== Pseudomonas aeruginosa PA14_11320 (DUF2796 domain-containing protein) ==

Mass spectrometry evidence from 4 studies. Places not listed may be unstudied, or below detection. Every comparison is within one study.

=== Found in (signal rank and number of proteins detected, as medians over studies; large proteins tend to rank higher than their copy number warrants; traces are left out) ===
- pellicle biofilm [#710 of 1800 (1 study)]

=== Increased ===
- GcL lactonase vs inactive SsoPox 5A8 [Pseudomonas aeruginosa PA14 cultures]: 2.2× (n=4)
- SsoPox W263I plus GcL lactonases vs inactive SsoPox 5A8 [Pseudomonas aeruginosa PA14 cultures]: 1.6× (n=4)
- 10 µM calprotectin vs untreated [Pseudomonas aeruginosa PA14 cells grown in metal-replete chemically defined medium]: 41× (n=5)

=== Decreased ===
- nutrient-replete growth vs 48 h nitrogen starvation [Pseudomonas aeruginosa UCBPP-PA14 cells in MOPS minimal medium]: 2.5× (n=4)